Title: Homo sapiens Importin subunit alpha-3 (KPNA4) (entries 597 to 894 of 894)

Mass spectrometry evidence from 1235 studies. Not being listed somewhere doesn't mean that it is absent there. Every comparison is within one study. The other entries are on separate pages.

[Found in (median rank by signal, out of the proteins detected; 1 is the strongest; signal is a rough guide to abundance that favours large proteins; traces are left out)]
OMM2.3 cells; #1700 of 3300 (1 study)
OVSAHO cells; #2100 of 5000 (1 study)
AML blasts; #2300 of 5800 (2 studies, 900 to 3700)
NCI-H838 cells; #1700 of 3100 (1 study)
urothelial cells (Homo sapiens with BK polyomavirus); #2600 of 7500 (1 study)
mobilized peripheral blood CD34+ cells; #2800 of 8300 (1 study)
telencephalic organoids; #2300 of 5900 (1 study)
tonsil; #1800 of 3600 (2 studies, 1400 to 2300)
T2 cells; #2100 of 4700 (1 study)
chronic lymphocytic leukemia cells; #1900 of 3600 (2 studies, 1400 to 2300)
urothelial cells; #2700 of 7500 (1 study)
liver; #2100 of 4900 (11 studies, middle half 1900 to 2300)
Huh7 cells (Homo sapiens with Severe acute respiratory syndrome coronavirus 2); #2700 of 7600 (1 study)
LPS141 cells; #2500 of 6600 (1 study)
KMS-34 cells; #2100 of 4700 (1 study)
T cells; #1900 of 3900 (6 studies, 910 to 3000)
hepatocyte-like cells; #1800 of 3300 (1 study)
colon cancer cells; #2400 of 6100 (1 study)
MOLT-4 cells; #2300 of 5600 (2 studies, 1200 to 3400)
amnion; #1400 of 2100 (1 study)
CD4+ CAR-T cells; #2200 of 5100 (1 study)
amniotic fluid cells; #1600 of 2700 (1 study)
HAP1 cells; #2700 of 7100 (11 studies, middle half 1400 to 3200)
testis; #2400 of 5700 (1 study)
pancreatic tumor epithelium; #1800 of 3200 (1 study)
iPSC-derived microglia; #2300 of 5000 (2 studies, 1600 to 2900)
hepatocyte spheroids; #1800 of 3200 (3 studies, 1400 to 1800)
OE19 cells; #1800 of 3200 (1 study)
muscle-tendon tissue; #1800 of 3000 (1 study)
medulloblastoma; #2800 of 7700 (2 studies, 1300 to 4400)
carotid atherosclerotic plaque; #2200 of 4400 (1 study)
kidney tubular epithelial cells; #3100 of 9200 (1 study)
cervical squamous cell carcinoma cells; #2600 of 6300 (1 study)
limbal epithelial stem cells; #2100 of 4100 (1 study)
CHME3 cells; #2000 of 3800 (1 study)
cardiac organoids; #2400 of 5200 (2 studies, 2200 to 2600)
iPSC-derived astrocytes; #2700 of 6800 (4 studies, 1900 to 3200)
esophageal epithelium; #1700 of 2500 (1 study)
proximal tubular epithelial cells; #2700 of 6400 (1 study)
kidney; #1900 of 3200 (3 studies, 1800 to 2100)
MKL-1 cells (Homo sapiens with Merkel cell polyomavirus); #2100 of 3900 (1 study)
HFFF2 cells; #2800 of 6700 (1 study)
HFFF2 cells (Homo sapiens with Human betaherpesvirus 5); #2800 of 6800 (1 study)
293T cells (Homo sapiens with Severe acute respiratory syndrome coronavirus 2); #2900 of 7600 (1 study)
TT cells; #3100 of 8100 (1 study)
monocytes (Homo sapiens with Zika virus); #1800 of 2800 (1 study)
conventional CD4+ T cells; #1900 of 3000 (1 study)
GP2d cells; #2700 of 6200 (1 study)
cartilage chondrocytes; #1900 of 3100 (1 study)
exocrine pancreas; #2600 of 5800 (2 studies, 1900 to 3400)
HFFF-TERT fibroblasts (Homo sapiens with Human betaherpesvirus 5); #2900 of 7000 (2 studies, 2800 to 3000)
BeWo b30 cells; #2200 of 4000 (1 study)
SiHa cells (Homo sapiens with Human papillomavirus type 16); #2200 of 3900 (1 study)
dorsolateral prefrontal cortex; #1900 of 2800 (1 study)
CD3+ T cells; #2000 of 3100 (1 study)
NALM-6 cells; #3200 of 8100 (1 study)
brain; #2400 of 4700 (3 studies, 1500 to 3100)
kidney tubulointerstitium; #2900 of 6800 (1 study)
cardiac fibroblasts; #2000 of 3200 (2 studies, 1300 to 2700)
SeAx cells; #2100 of 3500 (1 study)
cardiac microtissue; #2000 of 3300 (1 study)
intracellular in epithelial cells (Pseudomonas aeruginosa with Homo sapiens); #2300 of 4200 (1 study)
NB1 cells; #3300 of 8300 (2 studies, 3100 to 3500)
regulatory T cells; #2000 of 3100 (1 study)
hepatic progenitor cells; #2100 of 3400 (1 study)
SK-N-BE(2) cells; #2900 of 6600 (2 studies, 1600 to 4200)
Hep3B2.1-7 cells; #2900 of 6600 (1 study)
jejunal mucosa; #2900 of 6400 (1 study)
LP-1 cells; #3200 of 8100 (1 study)
medulla oblongata; #2000 of 2900 (1 study)
urothelial tumoroids; #2300 of 3800 (1 study)
MCF7 and T47D cells; #3200 of 7400 (1 study)
middle temporal gyrus; #2100 of 3200 (1 study)
SNU-C5 cells (Homo sapiens with Escherichia coli); #3500 of 9100 (1 study)
temporal lobe; #2300 of 3800 (1 study)
urothelial tumor cells; #2300 of 3700 (1 study)
MEL202 R625G-DEG cells; #3300 of 7900 (1 study)
pancreatic neuroendocrine neoplasm; #3200 of 7000 (1 study)
glioblastoma tumor; #2100 of 3100 (1 study)
sensorimotor cortex; #2200 of 3200 (1 study)
skull; #2700 of 5100 (1 study)
iPSC-derived midbrain dopaminergic neurons; #3100 of 6800 (2 studies, 2800 to 3500)
pelvis; #2800 of 5400 (1 study)
Flp-In 293 cells; #3300 of 7700 (1 study)
pericytes (Homo sapiens with Human immunodeficiency virus 1 with Severe acute respiratory syndrome coronavirus 2); #3100 of 6500 (1 study)
SNU-C5 cells; #3400 of 8000 (1 study)
hepatocytes; #2500 of 4300 (6 studies, 1600 to 3200)
dermal microvascular endothelial cells; #3100 of 6500 (1 study)
kidney cortex; #2700 of 4600 (2 studies, 2200 to 3200)
vertebra; #3000 of 5700 (1 study)
jejunal enterocytes; #3100 of 6200 (1 study)
pericytes (Homo sapiens with Severe acute respiratory syndrome coronavirus 2); #3200 of 6500 (1 study)
astrocytes; #2700 of 4800 (2 studies, 2000 to 3500)
Huh7 cells (Homo sapiens with MERS coronavirus); #3300 of 6900 (1 study)
pericytes; #3200 of 6500 (1 study)
temporal cortex; #2700 of 4800 (2 studies, 2700 to 2800)
T-ALL cells; #2700 of 4800 (2 studies, 1200 to 4200)
kidney tubules; #2800 of 5000 (1 study)
pancreas; #3100 of 6200 (3 studies, 2300 to 3600)
ovarian carcinoma; #2600 of 4400 (1 study)
HEK293 Flp-In cells; #3700 of 8400 (1 study)
jejunal enteroids; #3300 of 6700 (1 study)
Burkitt lymphoma tumor; #2800 of 4900 (1 study)
KURAMOCHI cells; #2900 of 5100 (1 study)
C3A cells; #2400 of 3400 (1 study)
aortic valve; #2500 of 3800 (1 study)
iPSC-derived neuronal cells; #3600 of 7600 (1 study)
CaOV3 cells; #2900 of 5000 (1 study)
LGG275 astrocytoma cells; #3000 of 5300 (1 study)
SNU-423 cells; #3300 of 6600 (1 study)
nasal epithelium ALI culture (Homo sapiens with Severe acute respiratory syndrome coronavirus 2); #2800 of 4300 (1 study)
nasal epithelium ALI culture; #2800 of 4300 (1 study)
K029A cells; #3500 of 6600 (1 study)
renal proximal tubular epithelial cells (Homo sapiens with BK polyomavirus); #3700 of 7500 (1 study)
articular chondrocytes; #3700 of 7200 (1 study)
skull bone marrow; #2800 of 4300 (1 study)
MDA-MB-415 cells; #2700 of 4000 (1 study)
renal proximal tubular epithelial cells; #3800 of 7500 (1 study)
WaGa cells (Homo sapiens with Merkel cell polyomavirus); #2800 of 4200 (1 study)
IGROV1 cells; #3200 of 5200 (1 study)
SK-N-SH cells (Homo sapiens with Severe acute respiratory syndrome coronavirus 2); #3000 of 4600 (1 study)
liver spheroids; #3400 of 5900 (1 study)
HaCaT cells (Homo sapiens with Human alphaherpesvirus 1); #3400 of 5800 (1 study)
HEK293A cells; #3000 of 4400 (1 study)
D283 Med cells; #4500 of 9600 (1 study)
VL-17A cells; #3600 of 6100 (1 study)
prostate; #3200 of 4700 (2 studies, 1600 to 4700)
choroid plexus organoids; #3700 of 6300 (1 study)
adrenal gland; #3300 of 4900 (2 studies, 2400 to 4300)
CD4+CCR6- T cells; #3400 of 5000 (1 study)
astrocytes (Homo sapiens with Severe acute respiratory syndrome coronavirus 2); #3600 of 5600 (1 study)
iPSC-derived retinal pigment epithelium; #4300 of 7600 (1 study)
medulloblastoma tumor; #4500 of 8300 (1 study)
astrocytes (Homo sapiens with Human immunodeficiency virus 1 with Severe acute respiratory syndrome coronavirus 2); #3700 of 5600 (1 study)
ovarian clear cell carcinoma cells; #3900 of 6100 (1 study)
fibroblasts (Homo sapiens with Human betaherpesvirus 5); #4200 of 6900 (1 study)
osteoblasts; #4300 of 7100 (1 study)
Huh7 cells (Homo sapiens with SARS coronavirus); #4100 of 6500 (1 study)
prefrontal cortex; #5000 of 8500 (1 study)
bone marrow mesenchymal stem cells; #4600 of 7100 (1 study)
Merkel cell carcinoma xenograft tumor (Homo sapiens with Mus musculus); #5900 of 11000 (1 study)
giant cell tumor of bone cells; #4800 of 7000 (1 study)
osteosarcoma cells; #4900 of 7100 (1 study)

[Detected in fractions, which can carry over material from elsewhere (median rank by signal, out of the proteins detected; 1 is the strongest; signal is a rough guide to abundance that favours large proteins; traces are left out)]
IMR-90 cells, insoluble fraction; #500 of 7300 (1 study)
pancreatic cancer cell lines, nucleus; #320 of 2800 (1 study)
naive pluripotent stem cells, chromatin; #570 of 5600 (1 study)
MCF7 cells, extracellular vesicles; #510 of 2600 (1 study)
MIA PaCa-2 cells, culture medium; #530 of 2600 (2 studies, 520 to 540)
HEK293F cells, nucleus; #780 of 5100 (1 study)
PANC-1 cells, culture medium; #610 of 2800 (1 study)
pancreatic cancer cell lines, cell surface; #700 of 3600 (1 study)
HUVEC, culture medium; #660 of 3100 (1 study)
HEK293F cells, cytoplasm; #950 of 5700 (1 study)
glioblastoma cells, culture medium; #610 of 2400 (1 study)
fibroblasts, cytosol (Homo sapiens with Murine respirovirus); #970 of 5900 (1 study)
virions (Human betaherpesvirus 5 with Homo sapiens); #660 of 2800 (1 study)
HEK293 cells, Sarkosyl-soluble fraction; #740 of 3300 (1 study)
fibroblasts, cytosol; #1000 of 6100 (1 study)
HEK293T cells, microsomes; #1000 of 6400 (1 study)
fetal cortex cerebroids, insoluble extracellular matrix fraction; #660 of 2500 (1 study)
SK-N-AS cells, plasma membrane; #880 of 4400 (1 study)
SU-DHL-5 cells, chromatin; #780 of 3400 (1 study)
HCT116 cells, culture medium; #700 of 2500 (1 study)
NGP cells, plasma membrane; #1100 of 5500 (1 study)
HCT116 cells, nucleus; #690 of 2300 (1 study)
ASC52telo cells, extracellular vesicles; #880 of 3700 (1 study)
MDA-MB-231 cells, cytosol; #990 of 4200 (1 study)
iPSC-derived astrocytes, culture medium; #900 of 3100 (1 study)
RPE1 cells, chromatin; #1100 of 4600 (1 study)
SK-N-BE(2)-C cells, plasma membrane; #1200 of 4900 (1 study)
LS1034 cells, culture medium; #1400 of 5700 (1 study)
IMR-90 cells, soluble fraction; #1500 of 7100 (1 study)
MDA-MB-231 cells, membranes; #1200 of 4300 (1 study)
MDA-MB-231 cells, nucleus; #1300 of 4600 (1 study)
K562 cells, NP-40-soluble fraction; #1500 of 5400 (1 study)
iPSC-derived cardiac fibroblast matrix, decellularized extracellular matrix; #1500 of 5700 (1 study)
engineered vascular tissue, soluble extract; #1800 of 8100 (1 study)
engineered vascular tissue, ECM-enriched extract (guanidine); #1800 of 7800 (1 study)
cerebral cortex, microvessels; #1800 of 6100 (1 study)

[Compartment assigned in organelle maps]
cytosol; U2OS cells, Flp-In 293 cells, HEK293 cells, SGBS adipocytes, iPSC-CMs, CFBE41o- cells, A549 cells
cytosol, including cytoskeleton; HCC827 cells, NCI-H322 cells

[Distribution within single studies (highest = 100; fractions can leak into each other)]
HCC1937 cells 100, BT-549 cells 73, MDA-MB-468 cells 67, SUM185PE cells 66, down to MDA-MB-453 cells 47
HT-29 cells 100, induced pluripotent stem cells 78, RKO cells 50
Mono-Mac-6 cells 100, MM6 cells 88, OCI-AML3 cells 74, MM1 cells 71, down to MOLM-13 cells 38
KYSE-270 cells 100, SU.86.86 cells 79, COR-L24 cells 36, TT cells 15
CAL-33 cells 100, SK-N-AS cells 75, Jurkat cells 56, HEK293T cells 44
RPE1 cells 100, U2OS cells 73, HCT116 cells 60, HEK293T cells 53
A431 cells 100, NCI-H1975 cells 99, BLM cells 90, SK-MEL-147 cells 82, down to Jurkat cells 42
SW1990 cells 100, HPAC cells 62, Panc 10.05 cells 47, PANC-1 cells 42, down to MIA PaCa-2 cells 40
GIN31 cells 100, GIN8 cells 45, GIN28 cells 44, astrocytes 34
PANC-1 cells 100, PANC-1 and stellate cell co-culture 91, pancreatic stellate cells 37
NIH:OVCAR-3 cells 100, ES-2 cells 71, OVSAHO cells 61, SK-OV-3 cells 58, down to A2780 cells 30
fractions of HEK293T cells: whole 100, microsomes 99, REEP5-positive ER membrane vesicles 54
fractions of MDA-MB-231 cells: blebbisomes 100, motile vesicles 83, large extracellular vesicles 74, small extracellular vesicles 41

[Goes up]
BRAF-inhibitor-resistant human A375R melanoma cells selected with PLX4032 vs human A375 melanoma cells | BRAF-inhibitor-resistant A375R vs parental A375, both DMSO-treated | 1.5-fold (n=4)
primary B cells isolated from human peripheral blood and cultured | EBV infection (4 days) vs uninfected | 1.3-fold (n=3)
human Calu-3 cells | SARS-CoV-2 infection (24 h) vs mock | 1.4-fold (n=3)
human cerebral organoids derived from stem cells | day 70 vs day 0 of differentiation | 1.3-fold (n=4)
human neocortex-derived neuroepithelial stem cell cultures | 30 days of differentiation vs undifferentiated stem cells | 2.7-fold (n=3)
human neocortex-derived neuroepithelial stem cell cultures | 60 days of differentiation vs undifferentiated stem cells | 4.7-fold (n=3)
human neocortex-derived neuroepithelial stem cell cultures | 90 days of differentiation vs undifferentiated stem cells | 5.2-fold (n=3)
embryoid bodies differentiated from human hi12 iPSCs vs human hi12 induced pluripotent stem cells | embryoid bodies vs iPSCs | 1.5-fold (n=3)
patient-derived GNS166 glioma stem cells cultured as adherent neural stem cell cultures | 5 µM FRB44 vs untreated | 1.5-fold (n=4)
culture medium of human HaCaT keratinocytes | V8 protease (24 h) vs vehicle control | 2.8-fold (n=5)
human HAP1 cells | NUP58 hypomorphic mutant clones vs empty vector control, both early passage | 1.6-fold (n=3)
human HEK-293 cells with a doxycycline-inducible GFP-TDP-43 wild type transgene | doxycycline induction of GFP-TDP-43 wild type vs uninduced | 1.6-fold (n=4)
human HEK293T cells | MG132 vs DMSO in complete medium | 1.7-fold (n=4)
immature hepatocytes (day 16 of differentiation) derived from human embryonic stem cells | HNF4A DNA-binding domain deletion vs wild type, at day 16 | 1.6-fold (n=4)
3D spheroids of primary human hepatocytes | serum-free substitute vs fetal bovine serum at seeding, 1 week culture | 1.5-fold (n=4)
polysomes isolated from human Huh7 cells | poliovirus (3 h) vs mock | 6.9-fold (n=3)
polysomes isolated from human Huh7 cells | poliovirus (4 h) vs mock | 5.4-fold (n=3)
lysosomes isolated by Lyso-IP from human K562 CRISPRi cells (total lysosomal extract) | ATP6V1E1 knockdown vs non-targeting control | 1.5-fold (n=3)
primary non-small cell lung tumours from patients | squamous cell carcinoma vs adenocarcinoma | 1.7-fold (n=24)
human MCF-7 breast cancer cells | FGF2 (24 h) vs control | 1.5-fold (n=3)
human OMM2.5 uveal melanoma cells expressing Cas9 with a doxycycline-inducible CDS2 sgRNA | doxycycline-induced CDS2 knockout vs DMSO vehicle | 1.4-fold (n=3)
formalin-fixed paraffin-embedded pancreas tissue from people | pancreatoblastoma vs normal | 1.8-fold (n=9)
formalin-fixed paraffin-embedded pancreas tissue from people | pancreatic ductal adenocarcinoma vs normal | 2.3-fold (n=9)
human PC3 prostate cancer cells vs human RWPE-1 benign prostate epithelial cells | PC3 prostate cancer cells vs benign RWPE-1 cells, both in MEM | 1.6-fold (n=3)
human induced pluripotent stem cell-derived retinal pigment epithelium monolayers | 12 h after enzymatic dissociation vs undissociated monolayer | 1.9-fold (n=3)
human induced pluripotent stem cell-derived retinal pigment epithelium monolayers | 48 h after enzymatic dissociation vs undissociated monolayer | 1.6-fold (n=3)
right ventricular myocardium of human hearts | HFrEF without right ventricular dysfunction vs non-failing donor hearts | 1.5-fold (n=10)
right ventricular myocardium of human hearts | HFrEF with right ventricular dysfunction vs non-failing donor hearts | 1.7-fold (n=10)
formalin-fixed paraffin-embedded soft tissue sarcoma tumours from patients | leiomyosarcoma vs undifferentiated pleomorphic sarcoma | 1.8-fold (n=10)
in vitro stimulated primary human T cells | chronic vs acute stimulation at day 8 | 2.6-fold (n=3)
human U1 promonocytic cells latently infected with HIV-1 | prostratin vs untreated | 1.4-fold (n=3)
extracellular vesicles from human U266 multiple myeloma cells vs extracellular vesicles from human MM.1s multiple myeloma cells | U266 EVs vs MM.1s EVs | 5.5-fold (n=3)

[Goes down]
human A549 cells with doxycycline-induced expression of a V5-tagged protein | interferon alpha (500 U/mL, 16 h) vs untreated, in eGFP-expressing cells | 1.7-fold (n=3)
primary human brain microvascular endothelial cells | paraquat (100 µM, 24 h) vs untreated | 1.8-fold (n=3)
human induced pluripotent stem cells undergoing hepatogenic differentiation | day 12 of hepatogenic differentiation vs day 0 undifferentiated | 1.7-fold (n=4)
human induced pluripotent stem cells undergoing hepatogenic differentiation | day 12 of HC3X differentiation vs day 0 undifferentiated | 2.5-fold (n=4)
human induced pluripotent stem cells undergoing hepatogenic differentiation | day 20 of HC3X differentiation vs day 0 undifferentiated | 2.6-fold (n=4)
H9 human embryonic stem cells differentiating into induced neurons by NGN2 induction | day 4 vs day 0 of neuronal differentiation | 1.3-fold (n=2)
H9 human embryonic stem cells differentiating into induced neurons by NGN2 induction | day 6 vs day 0 of neuronal differentiation | 1.4-fold (n=2)
H9 human embryonic stem cells differentiating into induced neurons by NGN2 induction | day 8 vs day 0 of neuronal differentiation | 1.3-fold (n=2)
human iPSC-derived NGN2-induced glial-free excitatory neurons (igNeurons) differentiated from iPSCs | 9 days of differentiation vs undifferentiated iPSCs | 1.6-fold (n=3)
human iPSC-derived NGN2-induced glial-free excitatory neurons (igNeurons) differentiated from iPSCs | day 40 neurons vs undifferentiated iPSCs | 2-fold (n=3)
human induced pluripotent stem cells 201B7 vs human dermal fibroblasts HDF1388 in culture | iPSC 201B7 vs parental dermal fibroblasts | 1.5-fold (n=3)
infrarenal abdominal aorta tissue from human adults | aneurysm tissue without thrombus vs control aorta | 6.9-fold (n=5)
human KOLF2.1J iPSCs differentiated into neurons in culture | day 3 of neuronal differentiation vs undifferentiated iPSCs | 1.7-fold (n=5)
human Ff-I01 iPSCs differentiated into hepatocyte-like cells in 2D culture | day 4 of differentiation vs day 0 iPSCs | 1.5-fold (n=2)
human Ff-I01 iPSCs differentiated into hepatocyte-like cells in 2D culture | day 7 of differentiation vs day 0 iPSCs | 1.4-fold (n=3)
human Ff-I01 iPSCs differentiated into hepatocyte-like cells in 2D culture | day 9 of differentiation vs day 0 iPSCs | 1.5-fold (n=3)
human Ff-I01 iPSCs differentiated into hepatocyte-like cells in 2D culture | day 11 of differentiation vs day 0 iPSCs | 1.8-fold (n=3); this study has 3 more such comparisons
human MDA-MB-231 breast cancer cells vs human MCF-10A breast epithelial cells | MDA-MB-231 triple-negative breast cancer cells vs non-tumorigenic MCF-10A cells | 2.7-fold (n=9)
WHO grade I meningioma tumour tissue from patients | formalin-fixed paraffin-embedded vs fresh frozen preservation | 1.6-fold (n=8)
extracellular vesicles secreted by human MOLM-14 acute myeloid leukemia cells | 100 nM crenolanib vs DMSO control | 1.6-fold (n=3)
extracellular vesicles secreted by human MOLM-14 acute myeloid leukemia cells | 10 nM crenolanib plus 50 nM HPI-1 vs DMSO control | 1.4-fold (n=3)
CD14+ monocytes purified from human peripheral blood and cultured 4 h in RPMI with 5% FCS | LPS (100 ng/ml, 4 h) vs unstimulated | 2.6-fold (n=5)
human SH-SY5Y neuroblastoma cells | retinoic acid in 3% FBS for 6 days vs undifferentiated | 1.8-fold (n=3)

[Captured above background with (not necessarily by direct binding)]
RIME pull-downs from human 42D enzalutamide-resistant prostate cancer cells | ARNTL pull-down vs IgG, enzalutamide-resistant 42D cells | quantified only in ARNTL 42D (n=4)
anti-V5 pull-downs from human A549 cells expressing doxycycline-induced V5-tagged proteins | V5-ATXN1 pull-down vs V5-EGFP pull-down, both after IFNα | quantified only in ATXN1 IFN (n=2)
anti-FLAG pull-downs from human DU145 cells | SpCas9-Flag pull-down vs negative control pull-down | 3.2-fold (n=3)
anti-EZH1 pull-downs from human fibroblasts vs anti-IgG pull-downs from human fibroblasts | EZH1 pull-down vs IgG control, quiescent cells | quantified only in Quiescent EZH1 (n=3)
anti-FLAG pull-downs from human HAP1 cells | HDAC1-FLAG pull-down vs control pull-down | 21-fold (n=3)
streptavidin pull-downs of biotinylated proteins from human HEK293 cells expressing BioID2 fusions | nsp1-BioID2 pull-down vs BioID2-HA control pull-down | 6.3-fold (n=2)
streptavidin pull-downs from human HEK293 cells | tLT330-BirA*Flag pull-down vs BirA*Flag alone | 3.5-fold (n=3)
GFP-Trap pull-downs from nuclear-enriched extracts of human HEK293 Flp-In T-REx cells | eGFP-FAN1 pull-down vs parental cells without GFP-FAN1 | quantified only in eGFP-FAN1 bait (n=4)
endogenous immunopurifications from human HEK293A cells | YAP1 antibody IP in parental cells vs YAP1 antibody IP in YAP1 knockout cells | quantified only in YAP1 IP (n=3)
pull-downs from the nuclear fraction of DSP-crosslinked human HEK293-F cells | anti-CCT3 IP vs mock IgG IP, nuclear fraction | quantified only in nucleus CCT3 (n=4)
Strep-Tactin pull-downs from human HEK293T cell lysate | H1.2 pull-down vs empty beads | 51-fold (n=3)
anti-FLAG pull-downs from human HEK293T cells | FLAG-Nup50 (aa 1-120) pull-down vs empty vector | quantified only in FLAG-Nup50 1-120 (n=3)
anti-GFP pull-downs from human HEK293T cells transiently expressing GFP-fusion proteins | GFP-TRIB3 pull-down vs GFP alone | 6.3-fold (n=3)
anti-GFP pull-downs from human HEK293T cells transiently expressing GFP-fusion proteins | GFP-TRIB3 C-terminal deletion pull-down vs GFP alone | 9.3-fold (n=3)
anti-FLAG pull-downs from human HEK293T cells | RPL28-9xFLAG pull-down vs parental HEK293T pull-down | 2.1-fold (n=4)
anti-FLAG pull-downs from human HEK293T cells | NUDT5 Y74F-3xFlag pull-down vs untagged control pull-down | 3.9-fold (n=3, technical repeats)
anti-FLAG pull-downs from nuclear extract of human induced pluripotent stem cells | MBD3-3xFLAG pull-down vs untagged control pull-down | quantified only in MBD3-FLAG (n=3)
StcE E447D mucin pull-downs from human K562 leukemia cell lysate vs human K562 leukemia cell lysate | StcE E447D pull-down vs unenriched lysate | 27-fold (n=3)
streptavidin pull-downs of biotinylated proteins from human MRC-5/hTERT lung fibroblasts expressing TurboID fusions | IRF9-TurboID vs TurboID-GFP, both with IFN-α2 for 120 min | 6.2-fold (n=3)
anti-V5 pull-downs from human OVCAR5 ovarian cancer cells | V5-CT45 pull-down vs V5 alone | 2.7-fold (n=3)
nucleic acid affinity pull-downs from lysates of human THP-1 cells | 5' cap ssRNA vs 5' hydroxyl ssRNA | quantified only in ssRNA-CAP (n=3)
nucleic acid affinity pull-downs from lysates of human THP-1 cells | 5' cap0 ssRNA vs 5' hydroxyl ssRNA | quantified only in ssRNA-CAP0 (n=3)
nucleic acid affinity pull-downs from lysates of human THP-1 cells | 5' cap1 ssRNA vs 5' hydroxyl ssRNA | quantified only in ssRNA-CAP1 (n=3)
nucleic acid affinity pull-downs from lysates of human THP-1 cells | 5' cap0 dsRNA vs 5' hydroxyl dsRNA | quantified only in dsRNA-CAP0 (n=4)
anti-FLAG pull-downs from human U2OS cells overexpressing N-terminally FLAG-tagged constructs | FLAG-MRG15 wild type pull-down vs empty vector, no UV | 33-fold (n=2)
streptavidin pull-downs from human U2OS Flp-In T-REx cells expressing TurboID fusions, induced with tetracycline for 24 h | TurboID-TAp53β pull-down vs TurboID alone | 3-fold (n=3)
streptavidin pull-downs from human U2OS Flp-In T-REx cells expressing TurboID fusions, induced with tetracycline for 24 h | TurboID-Δ133p53α pull-down vs TurboID alone | 2.3-fold (n=3)
anti-ARID1A co-immunoprecipitations from human UROtsa urothelial cells | ARID1A antibody pull-down vs IgG control | 3.4-fold (n=3)

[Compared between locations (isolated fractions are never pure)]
Homo sapiens | embryonal carcinoma cells vs foreskin fibroblasts | 1.9-fold lower (n=3)
Homo sapiens cardiac progenitor cells extracellular vesicles | P1 subpopulation vs unfractionated bulk sEVs | 1.7-fold lower (n=4)
small extracellular vesicles from human cardiac progenitor cell cultures, SEC-separated | P1 vs P2 subpopulation | 1.8-fold lower (n=4)
Homo sapiens cultured cells | nucleus vs cytoplasm in mock-infected cells | 2.7-fold higher (n=4)
conditioned medium of human DiFi colorectal cancer cells | supermeres vs extracellular vesicle pellet, 2D culture | 2.3-fold higher (n=3)
Homo sapiens foreskin fibroblasts | nuclear vs cytoplasmic fraction, mock-infected | 1.5-fold higher (n=3)
Homo sapiens HEK293F cells | nuclear fraction vs cytoplasmic fraction | 1.6-fold higher (n=4)
Homo sapiens | hepatic stellate cells vs hepatocytes | 4.4-fold higher (n=3)
Homo sapiens | HLE cells vs PH5CH hepatocytes | 1.5-fold lower (n=3)
Homo sapiens | Huh-7 Lunet hepatoma cells vs HEK293 cells | 1.7-fold higher (n=4)
extracellular vesicles from conditioned medium of human Jurkat cells | 100,000 g pellet vs 10,000 g pellet | 2.5-fold lower (n=3)
Homo sapiens | KURAMOCHI vs NIHOVCAR3 cells | 2.4-fold lower (n=6)
Homo sapiens | liver sinusoidal endothelial cells vs hepatocytes | 2.6-fold higher (n=3)
extracellular vesicles from human MDA-MB-231 breast cancer cells | MoVes vs small EVs | 1.8-fold higher (n=3)
Homo sapiens | PC3 vs 22RV1 cells, both vehicle controls in full medium | 1.9-fold higher (n=2)
Homo sapiens | RKO cells vs iPSCs | 1.5-fold lower (n=3)
human SW480 colorectal cancer cells | small membrane-bound remnants vs cell lysate | 3.4-fold higher (n=3)
Homo sapiens trophectoderm stem cells | extruded nanovesicles vs whole cell lysate | 4.4-fold lower (n=5)

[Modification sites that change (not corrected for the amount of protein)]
S60 phosphorylation (O00629): human RPE1 epithelial cells | DYRK1B-SFB overexpression (doxycycline, 36 h) vs DYRK1B control line | 1.6-fold lower (n=2)
S60 phosphorylation (O00629): differentiated human SGBS adipocytes at day 12 | 2 µM rosiglitazone vs solvent control | 2.2-fold higher (n=4)
S60 phosphorylation (O00629): human SW-480 colorectal adenocarcinoma cells | LB-100 (4 µM, 12 h) vs untreated | 1.6-fold higher (n=4)